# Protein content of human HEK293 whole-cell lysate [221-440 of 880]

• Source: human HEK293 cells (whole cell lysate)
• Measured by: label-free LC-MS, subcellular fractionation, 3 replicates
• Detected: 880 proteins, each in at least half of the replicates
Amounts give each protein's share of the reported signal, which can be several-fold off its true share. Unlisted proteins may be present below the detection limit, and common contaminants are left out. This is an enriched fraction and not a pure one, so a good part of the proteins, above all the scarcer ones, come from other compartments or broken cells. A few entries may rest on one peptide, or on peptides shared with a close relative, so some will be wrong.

| Symbol | Protein id | Share (%) | Annotated in |
| --- | --- | --- | --- |
| ACTR1A | P61163 | 0.088 | cytoplasm and cytoskeleton |
| SLC1A5 | Q15758 | 0.088 | cell membrane and melanosome |
| CAP1 | Q01518 | 0.086 | cell membrane |
| HNRNPF | P52597 | 0.086 | nucleus and nucleoplasm |
| FKBP3 | Q00688 | 0.086 | nucleus |
| AIFM1 | O95831 | 0.086 | mitochondrion and cytoplasm |
| PSMD8 | R4GMR5 | 0.086 |  |
| A0A0J9YYL3 | A0A0J9YYL3 | 0.086 |  |
| APRT | P07741 | 0.086 | cytoplasm |
| PSMA5 | P28066 | 0.085 | cytoplasm and nucleus |
| PFKP | Q01813 | 0.084 | cytoplasm |
| PSMA6 | G3V5Z7 | 0.084 |  |
| LARS1 | Q9P2J5 | 0.084 | cytoplasm |
| KHDRBS1 | Q07666 | 0.083 | nucleus and cytoplasm |
| NUDC | Q9Y266 | 0.083 | cytoplasm and cytoskeleton |
| EIF4H | Q15056 | 0.083 | cytoplasm and perinuclear region |
| IGF2BP3 | O00425 | 0.082 | nucleus and cytoplasm |
| DDX17 | Q92841 | 0.081 | nucleus and nucleolus |
| DLD | P09622 | 0.081 | mitochondrion and nucleus |
| SPTBN1 | Q01082 | 0.081 | cytoplasm and cytoskeleton |
| RAB10 | P61026 | 0.081 | cytoplasmic vesicle membrane and Golgi |
| HYOU1 | Q9Y4L1 | 0.081 | endoplasmic reticulum |
| YARS1 | P54577 | 0.079 | cytoplasm and nucleus |
| DNM1L | O00429 | 0.079 | cytoplasm and cytosol |
| NDUFS3 | O75489 | 0.079 | mitochondrion |
| ACAT1 | P24752 | 0.077 | mitochondrion |
| UGGT1 | Q9NYU2 | 0.077 | endoplasmic reticulum |
| PDCD5 | O14737 | 0.076 |  |
| RPL4 | P36578 | 0.076 | cytoplasm |
| SRSF9 | Q13242 | 0.075 | nucleus |
| ZNF207 | X6R4W8 | 0.075 |  |
| GSTP1 | P09211 | 0.074 | cytoplasm and mitochondrion |
| HADHA | P40939 | 0.074 | mitochondrion |
| SSRP1 | Q08945 | 0.074 | nucleus and nucleolus |
| RPL10A | P62906 | 0.074 | cytoplasm |
| AHCY | P23526 | 0.074 | cytoplasm and melanosome |
| CCT3 | P49368 | 0.072 | cytoplasm |
| OLA1 | J3KQ32 | 0.07 |  |
| RBM14 | Q96PK6 | 0.069 | nucleus and nucleolus |
| ANXA6 | P08133 | 0.068 | cytoplasm and melanosome |
| CKAP4 | Q07065 | 0.068 | endoplasmic reticulum and cell membrane |
| STIP1 | P31948 | 0.068 | cytoplasm and nucleus |
| RAB7A | P51149 | 0.068 | cytoplasmic vesicle and phagosome membrane |
| TARDBP | Q13148 | 0.067 | nucleus and cytoplasm |
| CACYBP | Q9HB71 | 0.066 | nucleus and cytoplasm |
| TOP2A | P11388 | 0.065 | cytoplasm and nucleus |
| RPS3A | P61247 | 0.065 | cytoplasm and nucleus |
| ATP5F1C | P36542 | 0.065 | mitochondrion |
| PSMC5 | P62195 | 0.064 | cytoplasm and nucleus |
| SUPT16H | Q9Y5B9 | 0.064 | nucleus and chromosome |
| PEPD | P12955 | 0.064 |  |
| LAMP2 | P13473 | 0.064 | lysosome and endosome membrane |
| ARF1 | P84077 | 0.064 | Golgi and synapse |
| EIF3B | P55884 | 0.063 | cytoplasm and stress granule |
| YWHAB | P31946 | 0.062 | cytoplasm and melanosome |
| LSM2 | Q9Y333 | 0.062 | nucleus |
| EIF2AK2 | P19525 | 0.062 | cytoplasm and nucleus |
| HPRT1 | P00492 | 0.061 | cytoplasm |
| IRS4 | O14654 | 0.061 | cell membrane |
| RARS1 | P54136 | 0.06 | cytoplasm and cytosol |
| AK2 | F8W1A4 | 0.06 |  |
| KIF5B | P33176 | 0.06 | cytoplasm and cytoskeleton |
| API5 | Q9BZZ5 | 0.059 | nucleus and cytoplasm |
| MCM2 | P49736 | 0.059 | nucleus and chromosome |
| PHB1 | P35232 | 0.059 | mitochondrion and nucleus |
| UBE2N | P61088 | 0.059 | nucleus and cytoplasm |
| AAAS | Q9NRG9 | 0.059 | nucleus and nuclear pore complex |
| PSMD11 | O00231 | 0.058 | nucleus and cytoplasm |
| RTCB | Q9Y3I0 | 0.058 | nucleus and cytoplasm |
| GLA | P06280 | 0.058 | lysosome |
| SNX2 | O60749 | 0.058 | early endosome membrane and cell projection |
| CAPNS1 | K7ELJ7 | 0.057 |  |
| PDIA4 | P13667 | 0.057 | endoplasmic reticulum and melanosome |
| TIMM50 | Q3ZCQ8 | 0.057 | mitochondrion and nucleus |
| HADH | A0A0A0MSE2 | 0.057 |  |
| VARS1 | P26640 | 0.057 |  |
| ISYNA1 | Q9NPH2 | 0.057 | cytoplasm |
| PSMD1 | Q99460 | 0.057 |  |
| ESYT1 | Q9BSJ8 | 0.057 | endoplasmic reticulum and cell membrane |
| SNRPGP15 | A8MWD9 | 0.056 | nucleus |
| SRRM1 | A9Z1X7 | 0.056 |  |
| FARSA | Q9Y285 | 0.056 | cytoplasm |
| CFL1 | E9PK25 | 0.056 |  |
| GART | P22102 | 0.056 |  |
| CANX | P27824 | 0.056 | endoplasmic reticulum and mitochondrion |
| ARPC3 | O15145 | 0.055 | cytoplasm and cytoskeleton |
| KTN1 | Q86UP2 | 0.055 | endoplasmic reticulum |
| GOT2 | P00505 | 0.054 | mitochondrion and cell membrane |
| FARSB | Q9NSD9 | 0.054 | cytoplasm |
| PMPCB | O75439 | 0.054 | mitochondrion |
| ATP5PD | O75947 | 0.054 | mitochondrion |
| FDPS | P14324 | 0.054 | cytoplasm |
| ATP2A2 | P16615 | 0.054 | endoplasmic reticulum and sarcoplasmic reticulum membrane |
| DARS2 | Q6PI48 | 0.054 | mitochondrion |
| ACTN1 | P12814 | 0.053 | cytoplasm and cytoskeleton |
| NUP62 | M0QXN5 | 0.053 |  |
| DHX15 | O43143 | 0.053 | nucleus and nucleolus |
| MAP1B | P46821 | 0.053 | cytoplasm and cytoskeleton |
| SRSF3 | P84103 | 0.052 | nucleus and cytoplasm |
| LYPLA1 | O75608 | 0.052 | cytoplasm and cell membrane |
| RTRAF | Q9Y224 | 0.052 | nucleus and cytoplasm |
| UBE2L3 | P68036 | 0.052 | nucleus and cytoplasm |
| DCTN3 | O75935 | 0.052 | cytoplasm and cytoskeleton |
| RPS6 | P62753 | 0.052 | cytoplasm and nucleus |
| NAXE | Q8NCW5 | 0.052 | mitochondrion and secreted |
| RPL18 | J3QQ67 | 0.052 |  |
| SERPINB6 | A0A087X1N8 | 0.051 |  |
| RHOA | P61586 | 0.051 | cell membrane and cytoplasm |
| HNRNPUL1 | Q9BUJ2 | 0.051 | nucleus |
| NUP93 | Q8N1F7 | 0.05 | nucleus and nuclear pore complex |
| NDUFA4 | O00483 | 0.05 | mitochondrion |
| ANP32A | H0YN26 | 0.05 |  |
| RPL7 | P18124 | 0.05 | cytoplasm |
| MOGS | Q13724 | 0.049 | endoplasmic reticulum |
| MARS1 | P56192 | 0.049 | cytoplasm and cytosol |
| PABPN1 | Q86U42 | 0.049 | nucleus and cytoplasm |
| FKBP4 | Q02790 | 0.049 | cytoplasm and cytosol |
| AKR1A1 | P14550 | 0.049 | cytoplasm and cytosol |
| SAP18 | O00422 | 0.049 | nucleus and cytoplasm |
| WARS1 | P23381 | 0.048 | cytoplasm |
| AHSA1 | O95433 | 0.048 | cytoplasm and cytosol |
| SSR1 | C9J3L8 | 0.048 |  |
| SERPINH1 | P50454 | 0.047 | endoplasmic reticulum |
| PDXK | O00764 | 0.047 | cytoplasm and cytosol |
| IDH2 | P48735 | 0.047 | mitochondrion |
| PPP1CB | P62140 | 0.047 | cytoplasm and nucleus |
| SEPTIN7 | E7ES33 | 0.047 |  |
| FDXR | A0A0A0MT64 | 0.047 |  |
| FUBP3 | Q96I24 | 0.046 | nucleus |
| TUBB | P07437 | 0.046 | cytoplasm and cytoskeleton |
| HSPA5 | P11021 | 0.046 | endoplasmic reticulum and melanosome |
| POLR2C | P19387 | 0.046 | nucleus |
| HNRNPA3 | P51991 | 0.046 | nucleus |
| PSMC3 | R4GNH3 | 0.046 |  |
| MYO1D | O94832 | 0.046 | cytoplasm and perikaryon |
| CPSF6 | F8WJN3 | 0.046 |  |
| HSD17B10 | Q99714 | 0.045 | mitochondrion |
| RRM1 | P23921 | 0.045 | cytoplasm |
| IMMT | Q16891 | 0.045 | mitochondrion |
| EIF4A1 | P60842 | 0.045 | cytoplasm and perinuclear region |
| U2AF2 | P26368 | 0.045 | nucleus |
| B4DLN1 | B4DLN1 | 0.045 |  |
| SEC23A | F5H365 | 0.045 |  |
| PSME2 | A0A087X1Z3 | 0.044 |  |
| EPB41L2 | O43491 | 0.044 | cytoplasm and cytoskeleton |
| MIF | P14174 | 0.044 | secreted and cytoplasm |
| DOCK11 | A0A0J9YW64 | 0.044 |  |
| USP39 | Q53GS9 | 0.044 | nucleus |
| RPN1 | P04843 | 0.044 | endoplasmic reticulum and melanosome |
| FSCN1 | Q16658 | 0.044 | cytoplasm and cytosol |
| ACOT7 | O00154 | 0.044 | cytoplasm and cytosol |
| RNH1 | P13489 | 0.044 | cytoplasm and nucleus |
| ADSL | P30566 | 0.044 |  |
| UBA2 | Q9UBT2 | 0.044 | cytoplasm and nucleus |
| GNAS | P63092 | 0.043 | cell membrane |
| CLIC4 | Q9Y696 | 0.043 | cytoplasm and cytoskeleton |
| FKBP10 | Q96AY3 | 0.043 | endoplasmic reticulum |
| A0A087WZV1 | A0A087WZV1 | 0.043 |  |
| RPL10 | P27635 | 0.043 | cytoplasm |
| A0A0C4DFU2 | A0A0C4DFU2 | 0.043 |  |
| AP2B1 | P63010 | 0.043 | cell membrane and membrane |
| MTX2 | O75431 | 0.042 | mitochondrion |
| LCP1 | P13796 | 0.042 | cytoplasm and cytoskeleton |
| J3KR44 | J3KR44 | 0.042 |  |
| CTNNA1 | P35221 | 0.042 | cytoplasm and cytoskeleton |
| SEPTIN2 | Q15019 | 0.042 | cytoplasm and cytoskeleton |
| TTLL12 | Q14166 | 0.042 | cytoplasm and midbody |
| NPC2 | H0YIZ1 | 0.042 |  |
| RAD23A | P54725 | 0.041 | nucleus |
| DDRGK1 | Q96HY6 | 0.041 | endoplasmic reticulum |
| GOT1 | P17174 | 0.041 | cytoplasm |
| ALYREF | E9PB61 | 0.041 |  |
| PPID | Q08752 | 0.041 | cytoplasm and nucleus |
| DNAJA2 | O60884 | 0.041 | membrane |
| TXNDC5 | Q8NBS9 | 0.041 | endoplasmic reticulum |
| PCYOX1 | Q9UHG3 | 0.041 | lysosome |
| TMEM167A | Q8TBQ9 | 0.04 | Golgi |
| SNU13 | B1AHD1 | 0.04 |  |
| PNP | P00491 | 0.04 | cytoplasm |
| RPL24 | P83731 | 0.04 | cytoplasm |
| IGF2BP1 | Q9NZI8 | 0.04 | nucleus and cytoplasm |
| IPO4 | Q8TEX9 | 0.04 | cytoplasm and nucleus |
| BTF3 | P20290 | 0.04 | cytoplasm and nucleus |
| CPNE3 | O75131 | 0.039 | nucleus and cytoplasm |
| PGM2 | Q96G03 | 0.039 | cytoplasm and cytosol |
| PREP | P48147 | 0.039 | cytoplasm |
| PFDN5 | Q99471 | 0.038 | nucleus and cytoplasm |
| PSME1 | Q06323 | 0.038 |  |
| DDX5 | J3KTA4 | 0.038 |  |
| H2AZ1 | P0C0S5 | 0.038 | nucleus and chromosome |
| ME2 | P23368 | 0.038 | mitochondrion |
| ATP5F1D | P30049 | 0.038 | mitochondrion |
| F6TLX2 | F6TLX2 | 0.037 |  |
| SRP72 | O76094 | 0.037 | cytoplasm and endoplasmic reticulum |
| RPLP2 | P05387 | 0.037 |  |
| PDHA1 | P08559 | 0.037 | mitochondrion |
| ANXA4 | Q6P452 | 0.037 |  |
| NDUFV1 | G3V0I5 | 0.037 |  |
| SF3A1 | Q15459 | 0.037 | nucleus |
| SLC3A2 | P08195 | 0.036 | apical cell membrane and cell membrane |
| EIF6 | P56537 | 0.036 | cytoplasm and nucleus |
| MYL12A | J3QRS3 | 0.036 |  |
| SRP14 | P37108 | 0.036 | cytoplasm |
| PRPF8 | Q6P2Q9 | 0.036 | nucleus |
| RSL1D1 | O76021 | 0.036 | nucleus and nucleolus |
| RPL35 | P42766 | 0.036 | cytoplasm |
| RPL9 | P32969 | 0.036 | cytoplasm |
| CTNND1 | C9JZR2 | 0.035 |  |
| PCBP2 | Q15366 | 0.035 | nucleus and cytoplasm |
| LONP1 | P36776 | 0.035 | mitochondrion |
| A0A096LPI6 | A0A096LPI6 | 0.035 |  |
| A0A087WV73 | A0A087WV73 | 0.035 |  |
| MAT2A | P31153 | 0.034 |  |
| GLRX3 | O76003 | 0.034 | cytoplasm and cytosol |
| HSD17B4 | P51659 | 0.034 | peroxisome |
| SCIN | Q9Y6U3 | 0.034 | cytoplasm and cytoskeleton |
| HSPBP1 | Q9NZL4 | 0.034 |  |
| NARS1 | O43776 | 0.034 | cytoplasm |
| GPC4 | O75487 | 0.034 | cell membrane and secreted |
| CYRIB | Q9NUQ9 | 0.034 | membrane and mitochondrion |